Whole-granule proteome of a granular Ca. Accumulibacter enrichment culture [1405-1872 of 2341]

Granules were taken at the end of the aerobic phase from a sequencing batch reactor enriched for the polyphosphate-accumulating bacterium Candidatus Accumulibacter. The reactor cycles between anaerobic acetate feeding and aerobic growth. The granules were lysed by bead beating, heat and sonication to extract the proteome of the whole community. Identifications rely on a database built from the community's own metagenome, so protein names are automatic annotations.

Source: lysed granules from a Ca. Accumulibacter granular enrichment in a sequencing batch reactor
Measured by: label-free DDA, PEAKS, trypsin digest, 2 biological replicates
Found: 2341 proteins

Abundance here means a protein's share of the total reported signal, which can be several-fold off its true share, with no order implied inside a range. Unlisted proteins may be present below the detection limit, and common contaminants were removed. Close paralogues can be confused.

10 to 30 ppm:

| gene or accession | description |
| --- | --- |
| BvO1_Prokka_01536 | DNA-directed RNA polymerase subunit beta |
| BvO1_Prokka_02356 | hypothetical protein |
| BvO1_Prokka_02605 | hypothetical protein |
| BvO1_Prokka_02858 | Cation/acetate symporter ActP |
| BvO1_Prokka_03408 | 1.3.-.-~~~pyrD~~~Dihydroorotate dehydrogenase |
| BvO1_Prokka_03426 | ATP synthase subunit alpha |
| BvO1_Prokka_04031 | Enolase |
| BvO1_Prokka_04057 | 50S ribosomal protein L2 |
| BvO1_Prokka_04746 | hypothetical protein |
| BvO1_Prokka_04860 | Alcohol dehydrogenase (quinone) cytochrome c subunit |
| BvO1_Prokka_05080 | putative glycosyltransferase |
| BvO1_Prokka_05203 | Tail-specific protease |
| BvO1_Prokka_05736 | Dihydroxy-acid dehydratase |
| BvO1_Prokka_05900 | Dipeptidyl-peptidase 7 |
| BvO1_Prokka_06627 | 50S ribosomal protein L21 |
| BvO1_Prokka_07161 | Outer membrane protein P1 |
| BvO1_Prokka_07472 | Amino-acid acetyltransferase |
| BvO1_Prokka_07626 | Glutamate/aspartate import solute-binding protein |
| BvO1_Prokka_07674 | D-alanine--D-alanine ligase |
| BvO1_Prokka_07693 | Riboflavin synthase |
| BvO1_Prokka_07768 | 3-isopropylmalate dehydrogenase |
| BvO1_Prokka_07788 | 31 kDa immunogenic protein |
| BvO1_Prokka_08435 | Outer membrane protein W |
| BvO1_Prokka_08437 | Glutamine synthetase |
| BvO1_Prokka_09810 | hypothetical protein |
| BvO1_Prokka_100152 | Phosphoenolpyruvate carboxykinase (ATP) |
| BvO1_Prokka_101179 | hypothetical protein |
| BvO1_Prokka_101890 | (2S)-methylsuccinyl-CoA dehydrogenase |
| BvO1_Prokka_105113 | hypothetical protein |
| BvO1_Prokka_108681 | 30S ribosomal protein S12 |
| BvO1_Prokka_109119 | Phosphate acetyltransferase |
| BvO1_Prokka_109140 | ~~~ftsN~~~Cell division protein FtsN |
| BvO1_Prokka_109149 | putative inner membrane protein |
| BvO1_Prokka_109153 | DNA polymerase I |
| BvO1_Prokka_109154 | Glutamate decarboxylase |
| BvO1_Prokka_109189 | Ribulose-phosphate 3-epimerase |
| BvO1_Prokka_109190 | Protein ApaG |
| BvO1_Prokka_110463 | sn-glycerol-3-phosphate-binding periplasmic protein UgpB |
| BvO1_Prokka_111171 | TonB-dependent receptor SusC |
| BvO1_Prokka_113417 | ATP synthase subunit alpha |
| BvO1_Prokka_11368 | putative glycosyltransferase YkoT |
| BvO1_Prokka_11371 | putative glycosyltransferase |
| BvO1_Prokka_11394 | Lactoylglutathione lyase |
| BvO1_Prokka_115104 | Cold shock-like protein CspC |
| BvO1_Prokka_11534 | Peptidoglycan-associated lipoprotein |
| BvO1_Prokka_116558 | Alkyl hydroperoxide reductase C |
| BvO1_Prokka_116593 | Elongation factor G 2 |
| BvO1_Prokka_117705 | Imidazole glycerol phosphate synthase subunit HisF |
| BvO1_Prokka_117723 | Maltogenic alpha-amylase |
| BvO1_Prokka_11804 | ~~~pal~~~Peptidoglycan-associated lipoprotein |
| BvO1_Prokka_11839 | hypothetical protein |
| BvO1_Prokka_118512 | Glycolate oxidase subunit GlcD |
| BvO1_Prokka_11852 | hypothetical protein |
| BvO1_Prokka_11864 | Urease subunit alpha |
| BvO1_Prokka_11940 | hypothetical protein |
| BvO1_Prokka_120550 | hypothetical protein |
| BvO1_Prokka_12070 | Universal stress protein/MSMEI_3859 |
| BvO1_Prokka_12072 | Inosine-5'-monophosphate dehydrogenase |
| BvO1_Prokka_12076 | GTP-binding protein TypA/BipA |
| BvO1_Prokka_12099 | hypothetical protein |
| BvO1_Prokka_12112 | putative ABC transporter ATP-binding protein |
| BvO1_Prokka_122872 | Asparagine synthetase [glutamine-hydrolyzing] 1 |
| BvO1_Prokka_124976 | Beta sliding clamp |
| BvO1_Prokka_125054 | hypothetical protein |
| BvO1_Prokka_125057 | Chaperone protein DnaK |
| BvO1_Prokka_125532 | 2-dehydro-3-deoxyphosphooctonate aldolase |
| BvO1_Prokka_125548 | Putative acyl-CoA-binding protein |
| BvO1_Prokka_125561 | RNA polymerase-binding transcription factor DksA |
| BvO1_Prokka_125572 | Sulfate adenylyltransferase subunit 2 |
| BvO1_Prokka_125606 | Lactate utilization protein C |
| BvO1_Prokka_126613 | hypothetical protein |
| BvO1_Prokka_126673 | tRNA-modifying protein YgfZ |
| BvO1_Prokka_126692 | Putative non-heme bromoperoxidase BpoC |
| BvO1_Prokka_126698 | cAMP-activated global transcriptional regulator CRP |
| BvO1_Prokka_126718 | High-affinity branched-chain amino acid transport ATP-binding protein BraF |
| BvO1_Prokka_126970 | DNA-directed RNA polymerase subunit alpha |
| BvO1_Prokka_127748 | Fimbrial assembly protein PilQ |
| BvO1_Prokka_130257 | putative signaling protein |
| BvO1_Prokka_130945 | Elongation factor Tu |
| BvO1_Prokka_13956 | Superoxide dismutase |
| BvO1_Prokka_14501 | Protein oar |
| BvO1_Prokka_15051 | Putative outer membrane protein |
| BvO1_Prokka_15052 | hypothetical protein |
| BvO1_Prokka_15504 | Biotin synthase |
| BvO1_Prokka_15524 | hypothetical protein |
| BvO1_Prokka_15538 | Polyamine aminopropyltransferase |
| BvO1_Prokka_15541 | Deaminated glutathione amidase |
| BvO1_Prokka_15543 | Bifunctional glutamine synthetase adenylyltransferase/adenylyl-removing enzyme |
| BvO1_Prokka_15553 | hypothetical protein |
| BvO1_Prokka_16291 | Exodeoxyribonuclease III |
| BvO1_Prokka_16297 | LPS-assembly protein LptD |
| BvO1_Prokka_16311 | Protein HemX |
| BvO1_Prokka_16325 | hypothetical protein |
| BvO1_Prokka_16350 | Nitrogen regulatory protein P-II |
| BvO1_Prokka_16355 | Amidophosphoribosyltransferase |
| BvO1_Prokka_16357 | ~~~dedD~~~Cell division protein DedD |
| BvO1_Prokka_16630 | Putative long-chain-fatty-acid--CoA ligase |
| BvO1_Prokka_17106 | Polyribonucleotide nucleotidyltransferase |
| BvO1_Prokka_18673 | Outer membrane protein W |
| BvO1_Prokka_18750 | hypothetical protein |
| BvO1_Prokka_19839 | hypothetical protein |
| BvO1_Prokka_20308 | Phosphate-binding protein PstS |
| BvO1_Prokka_20370 | Poly(3-hydroxyalkanoate) polymerase subunit PhaC |
| BvO1_Prokka_21859 | hypothetical protein |
| BvO1_Prokka_21994 | hypothetical protein |
| BvO1_Prokka_22236 | hypothetical protein |
| BvO1_Prokka_22244 | putative 3' 5'-cyclic-nucleotide phosphodiesterase |
| BvO1_Prokka_22406 | putative signaling protein |
| BvO1_Prokka_22690 | Vitamin B12 transporter BtuB |
| BvO1_Prokka_22707 | Porin P |
| BvO1_Prokka_22923 | Fimbrial assembly protein PilQ |
| BvO1_Prokka_23032 | Protein YciI |
| BvO1_Prokka_23037 | Bifunctional NAD(P)H-hydrate repair enzyme Nnr |
| BvO1_Prokka_23044 | hypothetical protein |
| BvO1_Prokka_23051 | Small heat shock protein C4 |
| BvO1_Prokka_23057 | hypothetical protein |
| BvO1_Prokka_23370 | Glycogen phosphorylase |
| BvO1_Prokka_23393 | Modification methylase EcaI |
| BvO1_Prokka_24284 | ATP synthase subunit beta |
| BvO1_Prokka_24327 | Nucleoside diphosphate kinase |
| BvO1_Prokka_25943 | Succinate dehydrogenase flavoprotein subunit |
| BvO1_Prokka_26143 | Phosphoenolpyruvate carboxykinase (ATP) |
| BvO1_Prokka_26662 | Nitrite reductase |
| BvO1_Prokka_26685 | 1.3.-.-~~~pyrD~~~Dihydroorotate dehydrogenase |
| BvO1_Prokka_27715 | Hemagglutinin/proteinase |
| BvO1_Prokka_28095 | 1 4-alpha-glucan branching enzyme GlgB |
| BvO1_Prokka_29970 | K(+)-insensitive pyrophosphate-energized proton pump |
| BvO1_Prokka_30353 | Peroxiredoxin |
| BvO1_Prokka_31098 | hypothetical protein |
| BvO1_Prokka_31476 | hypothetical protein |
| BvO1_Prokka_32261 | Nucleoside diphosphate kinase |
| BvO1_Prokka_33571 | 5'-nucleotidase SurE |
| BvO1_Prokka_33791 | hypothetical protein |
| BvO1_Prokka_34056 | Malate dehydrogenase |
| BvO1_Prokka_34206 | Alpha-amylase |
| BvO1_Prokka_34217 | Fumarate hydratase class I aerobic |
| BvO1_Prokka_34252 | Succinate dehydrogenase iron-sulfur subunit |
| BvO1_Prokka_35290 | Signal transduction histidine-protein kinase AtoS |
| BvO1_Prokka_35340 | Glyceraldehyde-3-phosphate dehydrogenase 3 |
| BvO1_Prokka_35359 | Low specificity L-threonine aldolase |
| BvO1_Prokka_35361 | Cyclic di-GMP phosphodiesterase CdgJ |
| BvO1_Prokka_36522 | Protein BugT |
| BvO1_Prokka_37130 | putative membrane protein |
| BvO1_Prokka_38367 | Extracellular protease |
| BvO1_Prokka_40133 | hypothetical protein |
| BvO1_Prokka_40426 | Indole-3-pyruvate decarboxylase |
| BvO1_Prokka_40430 | Protein LemA |
| BvO1_Prokka_40463 | Pantothenate synthetase |
| BvO1_Prokka_43400 | hypothetical protein |
| BvO1_Prokka_43406 | hypothetical protein |
| BvO1_Prokka_43409 | Phosphate acetyltransferase |
| BvO1_Prokka_43434 | Phosphate acyltransferase |
| BvO1_Prokka_43441 | L-aspartate oxidase 1 |
| BvO1_Prokka_43915 | hypothetical protein |
| BvO1_Prokka_45314 | Flagellar motor switch protein FliM |
| BvO1_Prokka_45578 | L-methionine gamma-lyase |
| BvO1_Prokka_46309 | Putative phosphate permease |
| BvO1_Prokka_46315 | Pyruvate kinase |
| BvO1_Prokka_46333 | hypothetical protein |
| BvO1_Prokka_46364 | Chemotaxis protein CheA |
| BvO1_Prokka_46384 | High-affinity branched-chain amino acid transport system permease protein BraE |
| BvO1_Prokka_46422 | Ornithine carbamoyltransferase |
| BvO1_Prokka_46429 | Molybdopterin molybdenumtransferase |
| BvO1_Prokka_46439 | Sensor protein DegM |
| BvO1_Prokka_47236 | hypothetical protein |
| BvO1_Prokka_47256 | Molybdate-binding protein ModA |
| BvO1_Prokka_47259 | Putative aldehyde dehydrogenase FUS7 |
| BvO1_Prokka_47283 | Type 4 fimbrial assembly protein PilB |
| BvO1_Prokka_47304 | Hippurate hydrolase |
| BvO1_Prokka_47309 | 5 10-methylenetetrahydrofolate reductase |
| BvO1_Prokka_47674 | hypothetical protein |
| BvO1_Prokka_48437 | hypothetical protein |
| BvO1_Prokka_48674 | NmrA-like family domain-containing oxidoreductase ptmS |
| BvO1_Prokka_49584 | Pyruvate synthase subunit PorA |
| BvO1_Prokka_49585 | Pyruvate synthase subunit PorB |
| BvO1_Prokka_49605 | Tryptophan synthase beta chain 2 |
| BvO1_Prokka_50643 | Alpha-1 4-glucan:maltose-1-phosphate maltosyltransferase |
| BvO1_Prokka_50746 | hypothetical protein |
| BvO1_Prokka_50747 | hypothetical protein |
| BvO1_Prokka_50751 | Mannose-1-phosphate guanyltransferase |
| BvO1_Prokka_50754 | Putative acetyltransferase EpsM |
| BvO1_Prokka_51737 | Ribose-phosphate pyrophosphokinase |
| BvO1_Prokka_51748 | Catalase |
| BvO1_Prokka_51749 | Coenzyme A biosynthesis bifunctional protein CoaBC |
| BvO1_Prokka_51759 | Phosphoribosylglycinamide formyltransferase |
| BvO1_Prokka_51773 | ATP phosphoribosyltransferase regulatory subunit |
| BvO1_Prokka_51780 | Cyclohexadienyl dehydrogenase |
| BvO1_Prokka_51804 | Isoprenyl transferase |
| BvO1_Prokka_51806 | 1-deoxy-D-xylulose 5-phosphate reductoisomerase |
| BvO1_Prokka_53428 | putative outer-membrane protein y4mB |
| BvO1_Prokka_54448 | 2-methylcitrate dehydratase |
| BvO1_Prokka_54479 | PTS system mannose-specific EIIAB component |
| BvO1_Prokka_54481 | Glutathione synthetase |
| BvO1_Prokka_54484 | DNA topoisomerase 4 subunit A |
| BvO1_Prokka_54502 | Isocitrate dehydrogenase kinase/phosphatase |
| BvO1_Prokka_56612 | Thiol:disulfide interchange protein DsbA |
| BvO1_Prokka_56701 | SusD-like protein |
| BvO1_Prokka_57156 | 47 kDa outer membrane protein |
| BvO1_Prokka_57171 | Succinate--CoA ligase |
| BvO1_Prokka_57391 | RNA polymerase sigma-54 factor |
| BvO1_Prokka_57400 | 6 7-dimethyl-8-ribityllumazine synthase |
| BvO1_Prokka_57425 | hypothetical protein |
| BvO1_Prokka_57427 | hypothetical protein |
| BvO1_Prokka_57770 | Cold shock protein 2 |
| BvO1_Prokka_57965 | O-acetyl-L-homoserine sulfhydrylase |
| BvO1_Prokka_59614 | Protein BugT |
| BvO1_Prokka_60017 | 3-oxoacyl-[acyl-carrier-protein] synthase 1 |
| BvO1_Prokka_60992 | 50S ribosomal protein L13 |
| BvO1_Prokka_61081 | Adenosylhomocysteinase |
| BvO1_Prokka_61143 | ATP synthase subunit alpha |
| BvO1_Prokka_61988 | Glyceraldehyde-3-phosphate dehydrogenase |
| BvO1_Prokka_62530 | 25 kDa outer-membrane immunogenic protein |
| BvO1_Prokka_63267 | hypothetical protein |
| BvO1_Prokka_64192 | Bifunctional ligase/repressor BirA |
| BvO1_Prokka_64223 | hypothetical protein |
| BvO1_Prokka_65625 | hypothetical protein |
| BvO1_Prokka_66444 | 30S ribosomal protein S12 |
| BvO1_Prokka_67081 | Starch-binding protein SusD |
| BvO1_Prokka_67148 | hypothetical protein |
| BvO1_Prokka_67205 | Universal stress protein |
| BvO1_Prokka_68627 | Minor fimbrium subunit Mfa5 |
| BvO1_Prokka_68679 | Isocitrate dehydrogenase |
| BvO1_Prokka_69748 | Acetolactate synthase small subunit |
| BvO1_Prokka_69752 | Acetyl-CoA acetyltransferase |
| BvO1_Prokka_70615 | 30S ribosomal protein S21 |
| BvO1_Prokka_70626 | Methylmalonyl-CoA carboxyltransferase 5S subunit |
| BvO1_Prokka_72091 | hypothetical protein |
| BvO1_Prokka_72405 | Superoxide dismutase |
| BvO1_Prokka_74734 | Putrescine-binding periplasmic protein SpuD |
| BvO1_Prokka_75366 | Deglycase |
| BvO1_Prokka_76577 | Alpha-keto acid-binding periplasmic protein TakP |
| BvO1_Prokka_78362 | hypothetical protein |
| BvO1_Prokka_78378 | Serine/threonine-protein kinase PrkC |
| BvO1_Prokka_78391 | Nicotinate-nucleotide pyrophosphorylase [carboxylating] |
| BvO1_Prokka_78636 | hypothetical protein |
| BvO1_Prokka_78647 | hypothetical protein |
| BvO1_Prokka_79379 | 50S ribosomal protein L24 |
| BvO1_Prokka_79380 | 50S ribosomal protein L5 |
| BvO1_Prokka_79424 | O-ureido-L-serine synthase |
| BvO1_Prokka_79463 | hypothetical protein |
| BvO1_Prokka_80076 | Porin O |
| BvO1_Prokka_80082 | cGAMP-activated phospholipase |
| BvO1_Prokka_80532 | Elongation factor G |
| BvO1_Prokka_80564 | Siroheme synthase |
| BvO1_Prokka_80572 | Adenosylmethionine-8-amino-7-oxononanoate aminotransferase |
| BvO1_Prokka_80634 | Acetyl-coenzyme A carboxylase carboxyl transferase subunit alpha |
| BvO1_Prokka_81068 | hypothetical protein |
| BvO1_Prokka_81101 | hypothetical protein |
| BvO1_Prokka_81759 | Protein oar |
| BvO1_Prokka_81773 | Cbb3-type cytochrome c oxidase subunit CcoN1 |
| BvO1_Prokka_82449 | hypothetical protein |
| BvO1_Prokka_82812 | Pyruvate-flavodoxin oxidoreductase |
| BvO1_Prokka_84093 | Alkyl hydroperoxide reductase C |
| BvO1_Prokka_84328 | Pyruvate dehydrogenase E1 component |
| BvO1_Prokka_84548 | Protein oar |
| BvO1_Prokka_84585 | hypothetical protein |
| BvO1_Prokka_84628 | putative parvulin-type peptidyl-prolyl cis-trans isomerase |
| BvO1_Prokka_86273 | Response regulator PleD |
| BvO1_Prokka_89445 | Putative sulfatase AslA |
| BvO1_Prokka_91859 | Putative NADH dehydrogenase/NAD(P)H nitroreductase |
| BvO1_Prokka_91942 | hypothetical protein |
| BvO1_Prokka_92719 | Citrate synthase |
| BvO1_Prokka_93140 | hypothetical protein |
| BvO1_Prokka_93283 | NADH-quinone oxidoreductase subunit L |
| BvO1_Prokka_93285 | NADH-quinone oxidoreductase subunit N |
| BvO1_Prokka_94479 | DNA-binding protein HU-beta |
| BvO1_Prokka_95578 | hypothetical protein |
| BvO1_Prokka_96033 | hypothetical protein |
| BvO1_Prokka_96895 | Protein YdgA |
| BvO1_Prokka_96897 | Branched-chain-amino-acid aminotransferase |
| BvO1_Prokka_99462 | Methionyl-tRNA formyltransferase |
| BvO1_Prokka_99756 | SCO2-like protein |
| BvO2_Prokka_04238 | Single-stranded DNA-binding protein |
| BvO2_Prokka_127480 | Elongation factor Tu |
| BvO2_Prokka_129289 | Outer membrane porin protein 32 |
| BvO2_Prokka_13723 | Dihydrolipoyllysine-residue acetyltransferase component of pyruvate dehydrogenase complex |
| BvO2_Prokka_16905 | RNA polymerase sigma factor RpoD |
| BvO2_Prokka_30473 | Fimbrial protein |
| BvO2_Prokka_39639 | hypothetical protein |
| BvO2_Prokka_71981 | Hemolysin plasmid |
| BvO2_Prokka_83665 | hypothetical protein |
| BvO2_Prokka_84620 | putative D D-dipeptide-binding periplasmic protein DdpA |
| BvO2_Prokka_84946 | Serine-rich adhesin for platelets |
| BvO3_Prokka_08743 | Protein oar |
| BvO3_Prokka_112103 | Outer membrane protein A |
| BvO3_Prokka_134887 | Succinate--CoA ligase |
| BvO3_Prokka_147781 | ATP-dependent Clp protease ATP-binding subunit ClpX |
| BvO3_Prokka_15482 | Dihydrolipoyl dehydrogenase |
| BvO3_Prokka_156911 | hypothetical protein |
| BvO3_Prokka_165792 | 30S ribosomal protein S1 |
| BvO3_Prokka_170405 | Elongation factor G |
| BvO3_Prokka_25499 | Phosphate-binding protein PstS |
| BvO3_Prokka_26137 | Thymidylate synthase |
| BvO3_Prokka_26360 | Acetoacetyl-CoA reductase |
| BvO3_Prokka_63925 | hypothetical protein |
| BvO3_Prokka_65792 | Pesticin receptor |
| BvO3_Prokka_69872 | hypothetical protein |
| BvO3_Prokka_70507 | Leu/Ile/Val-binding protein |
| BvO4_Prokka_114226 | Outer cell wall protein |
| BvO4_Prokka_117190 | Elongation factor Tu |
| BvO4_Prokka_125751 | Vitamin B12 transporter BtuB |
| BvO4_Prokka_141133 | hypothetical protein |
| BvO4_Prokka_142566 | hypothetical protein |
| BvO4_Prokka_150036 | hypothetical protein |
| BvO4_Prokka_159999 | Outer membrane protein Slp |
| BvO4_Prokka_161980 | tRNA threonylcarbamoyladenosine dehydratase |
| BvO4_Prokka_20106 | Vitamin B12 transporter BtuB |
| BvO4_Prokka_98320 | Phosphoenolpyruvate carboxykinase (ATP) |

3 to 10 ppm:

| gene or accession | protein |
| --- | --- |
| BvO1_Prokka_01236 | Cold shock-like protein CspA |
| BvO1_Prokka_03411 | hypothetical protein |
| BvO1_Prokka_04523 | Elongation factor G |
| BvO1_Prokka_07474 | Ribose-5-phosphate isomerase A |
| BvO1_Prokka_07631 | Arylsulfatase |
| BvO1_Prokka_07714 | Diaminopimelate epimerase |
| BvO1_Prokka_08165 | Phosphate-binding protein PstS |
| BvO1_Prokka_101578 | hypothetical protein |
| BvO1_Prokka_10255 | 50S ribosomal protein L28 |
| BvO1_Prokka_103909 | Integration host factor subunit alpha 2 |
| BvO1_Prokka_10474 | Elongation factor G |
| BvO1_Prokka_105115 | putative oxidoreductase |
| BvO1_Prokka_105896 | NADH-quinone oxidoreductase subunit C |
| BvO1_Prokka_109230 | hypothetical protein |
| BvO1_Prokka_113163 | Single-stranded DNA-binding protein |
| BvO1_Prokka_11357 | Lipoteichoic acid synthase-like YvgJ |
| BvO1_Prokka_11404 | PhoH-like protein |
| BvO1_Prokka_115274 | Lysophospholipase VolA |
| BvO1_Prokka_116234 | hypothetical protein |
| BvO1_Prokka_116594 | 30S ribosomal protein S7 |
| BvO1_Prokka_116727 | Acetate kinase |
| BvO1_Prokka_11793 | ~~~lptE~~~LPS-assembly lipoprotein LptE |
| BvO1_Prokka_11849 | Asparagine synthetase [glutamine-hydrolyzing] 1 |
| BvO1_Prokka_118519 | hypothetical protein |
| BvO1_Prokka_119075 | Polyphosphate:AMP phosphotransferase |
| BvO1_Prokka_12005 | CRP-like cAMP-activated global transcriptional regulator |
| BvO1_Prokka_12028 | Outer membrane protein assembly factor BamD |
| BvO1_Prokka_12034 | Hydroxyacylglutathione hydrolase |
| BvO1_Prokka_120703 | Beta-ketothiolase BktB |
| BvO1_Prokka_12164 | Fatty acid oxidation complex subunit alpha |
| BvO1_Prokka_122085 | hypothetical protein |
| BvO1_Prokka_122869 | Putative imidazole glycerol phosphate synthase subunit hisF2 |
| BvO1_Prokka_122881 | ABC transporter protein AbcA |
| BvO1_Prokka_123290 | hypothetical protein |
| BvO1_Prokka_125592 | Stomatin |
| BvO1_Prokka_125594 | Persulfide dioxygenase ETHE1 mitochondrial |
| BvO1_Prokka_125595 | Peroxiredoxin PRX1 mitochondrial |
| BvO1_Prokka_126694 | Glutamine-dependent NAD(+) synthetase |
| BvO1_Prokka_129383 | Beta-ketothiolase BktB |
| BvO1_Prokka_129457 | 50S ribosomal protein L23 |
| BvO1_Prokka_13265 | putative 37.6 kDa protein in cld 5'region |
| BvO1_Prokka_14056 | 4-hydroxy-tetrahydrodipicolinate synthase |
| BvO1_Prokka_15118 | NADH dehydrogenase [ubiquinone] 1 alpha subcomplex assembly factor 3 |
| BvO1_Prokka_17591 | Tryptophan--tRNA ligase |
| BvO1_Prokka_18307 | hypothetical protein |
| BvO1_Prokka_20513 | NADH-quinone oxidoreductase subunit C |
| BvO1_Prokka_20687 | Isocitrate dehydrogenase |
| BvO1_Prokka_23059 | 3-hydroxypropionyl-coenzyme A dehydratase |
| BvO1_Prokka_23078 | L-methionine gamma-lyase |
| BvO1_Prokka_23080 | Protein YchN |
| BvO1_Prokka_30258 | hypothetical protein |
| BvO1_Prokka_30562 | Cell division protein FtsA |
| BvO1_Prokka_30782 | hypothetical protein |
| BvO1_Prokka_32229 | Propionyl-CoA carboxylase alpha chain mitochondrial |
| BvO1_Prokka_33186 | Elongation factor Tu |
| BvO1_Prokka_33520 | Alcohol dehydrogenase YqhD |
| BvO1_Prokka_33543 | dITP/XTP pyrophosphatase |
| BvO1_Prokka_33552 | DNA-directed RNA polymerase subunit omega |
| BvO1_Prokka_33561 | Flagellar brake protein YcgR 1 |
| BvO1_Prokka_34133 | hypothetical protein |
| BvO1_Prokka_35299 | putative methanogenesis regulatory protein FilR2 |
| BvO1_Prokka_35331 | Anthranilate phosphoribosyltransferase |
| BvO1_Prokka_35353 | hypothetical protein |
| BvO1_Prokka_35368 | Phosphatase NudJ |
| BvO1_Prokka_35537 | Dipeptidyl carboxypeptidase |
| BvO1_Prokka_36059 | Protein translocase subunit SecD |
| BvO1_Prokka_37121 | Capsule polysaccharide export inner-membrane protein KpsE |
| BvO1_Prokka_37203 | putative lipoprotein YiaD |
| BvO1_Prokka_39408 | Major outer membrane protein P.IA |
| BvO1_Prokka_39872 | CRISPR-associated endonuclease/helicase Cas3 |
| BvO1_Prokka_40134 | hypothetical protein |
| BvO1_Prokka_40140 | hypothetical protein |
| BvO1_Prokka_41626 | hypothetical protein |
| BvO1_Prokka_45276 | Glucose-6-phosphate isomerase |
| BvO1_Prokka_46363 | Protein PilJ |
| BvO1_Prokka_47242 | Tetraacyldisaccharide 4'-kinase |
| BvO1_Prokka_47284 | Type IV pilus assembly protein TapC |
| BvO1_Prokka_47773 | Pyruvate dehydrogenase E1 component |
| BvO1_Prokka_48103 | Phosphate-binding protein PstS |
| BvO1_Prokka_50236 | Ubiquinone biosynthesis O-methyltransferase |
| BvO1_Prokka_51743 | Bacterial dynamin-like protein |
| BvO1_Prokka_51781 | 3-phosphoshikimate 1-carboxyvinyltransferase |
| BvO1_Prokka_51792 | Ribosomal protein S12 methylthiotransferase RimO |
| BvO1_Prokka_51813 | Lipid-A-disaccharide synthase |
| BvO1_Prokka_54152 | 10 kDa chaperonin |
| BvO1_Prokka_55205 | hypothetical protein |
| BvO1_Prokka_56056 | Cation/acetate symporter ActP |
| BvO1_Prokka_56216 | Arylsulfatase |
| BvO1_Prokka_56867 | Protein BugT |
| BvO1_Prokka_57383 | hypothetical protein |
| BvO1_Prokka_58063 | 50S ribosomal protein L14 |
| BvO1_Prokka_58295 | Polyribonucleotide nucleotidyltransferase |
| BvO1_Prokka_59246 | 3-oxoacyl-[acyl-carrier-protein] reductase |
| BvO1_Prokka_61036 | S-adenosylmethionine synthase |
| BvO1_Prokka_62418 | 60 kDa chaperonin 5 |
| BvO1_Prokka_63645 | Heme-binding protein A |
| BvO1_Prokka_64210 | 3-dehydroquinate synthase |
| BvO1_Prokka_64219 | DNA polymerase III subunit epsilon-like protein |
| BvO1_Prokka_64382 | Pesticin receptor |
| BvO1_Prokka_66261 | hypothetical protein |
| BvO1_Prokka_67170 | Ribosome maturation factor RimM |
| BvO1_Prokka_67172 | hypothetical protein |
| BvO1_Prokka_70293 | Vitamin B12 transporter BtuB |
| BvO1_Prokka_70538 | Outer membrane protein MIP |
| BvO1_Prokka_71797 | putative diguanylate cyclase DgcC |
| BvO1_Prokka_75616 | 50S ribosomal protein L20 |
| BvO1_Prokka_77517 | hypothetical protein |
| BvO1_Prokka_77885 | hypothetical protein |
| BvO1_Prokka_78227 | Pyrophosphate--fructose 6-phosphate 1-phosphotransferase |
| BvO1_Prokka_78393 | Threonine synthase |
| BvO1_Prokka_78595 | Inorganic triphosphatase |
| BvO1_Prokka_78631 | Cell division protein ZapE |
| BvO1_Prokka_78653 | Aldo-keto reductase yakc |
| BvO1_Prokka_79005 | 50S ribosomal protein L25 |
| BvO1_Prokka_79371 | 50S ribosomal protein L2 |
| BvO1_Prokka_80592 | Selenide water dikinase |
| BvO1_Prokka_80622 | 4-hydroxy-3-methylbut-2-en-1-yl diphosphate synthase (flavodoxin) |
| BvO1_Prokka_82286 | 30S ribosomal protein S13 |
| BvO1_Prokka_82289 | DNA-directed RNA polymerase subunit alpha |
| BvO1_Prokka_83734 | Outer membrane porin F |
| BvO1_Prokka_86281 | hypothetical protein |
| BvO1_Prokka_88322 | hypothetical protein |
| BvO1_Prokka_93246 | Succinyl-diaminopimelate desuccinylase |
| BvO1_Prokka_93263 | hypothetical protein |
| BvO1_Prokka_94263 | Glutamate/aspartate import solute-binding protein |
| BvO1_Prokka_95241 | Methionine synthase |
| BvO1_Prokka_95689 | NADH-quinone oxidoreductase subunit C |
| BvO1_Prokka_96539 | Dihydrolipoyl dehydrogenase |
| BvO1_Prokka_97024 | Citrate synthase 1 |
| BvO1_Prokka_97812 | Quinone oxidoreductase |
| BvO1_Prokka_98235 | hypothetical protein |
| BvO1_Prokka_98641 | D-(-)-3-hydroxybutyrate oligomer hydrolase |
| BvO1_Prokka_98670 | hypothetical protein |
| BvO1_Prokka_99454 | Trk system potassium uptake protein TrkA |
| BvO1_Prokka_99457 | hypothetical protein |
| BvO1_Prokka_99752 | hypothetical protein |
| BvO2_Prokka_10309 | 60 kDa chaperonin |
| BvO2_Prokka_111011 | 50S ribosomal protein L9 |
| BvO2_Prokka_125520 | NADH-quinone oxidoreductase subunit C |
| BvO2_Prokka_26171 | Glyceraldehyde-3-phosphate dehydrogenase |
| BvO2_Prokka_27499 | hypothetical protein |
| BvO2_Prokka_28957 | hypothetical protein |
| BvO2_Prokka_46554 | K(+)-insensitive pyrophosphate-energized proton pump |
| BvO2_Prokka_57332 | Elongation factor Tu |
| BvO2_Prokka_76144 | Methylmalonyl-CoA mutase large subunit |
| BvO2_Prokka_78462 | TonB-dependent receptor SusC |
| BvO3_Prokka_13335 | ATP synthase subunit alpha |
| BvO3_Prokka_134694 | hypothetical protein |
| BvO3_Prokka_174293 | TonB-dependent receptor SusC |
| BvO3_Prokka_42414 | Vitamin B12 transporter BtuB |
| BvO3_Prokka_58460 | Vitamin B12 transporter BtuB |
| BvO4_Prokka_101123 | DNA-directed RNA polymerase subunit beta |
| BvO4_Prokka_132019 | NADH-quinone oxidoreductase subunit C |
| BvO4_Prokka_25261 | GTP-binding protein TypA/BipA |
| BvO4_Prokka_35276 | Elongation factor G |
| BvO4_Prokka_35471 | 60 kDa chaperonin |
| BvO4_Prokka_37609 | hypothetical protein |
| BvO4_Prokka_39712 | Pyruvate phosphate dikinase |
| BvO4_Prokka_41232 | Alkyl hydroperoxide reductase C |
| BvO4_Prokka_94921 | Iron-regulated protein FrpA |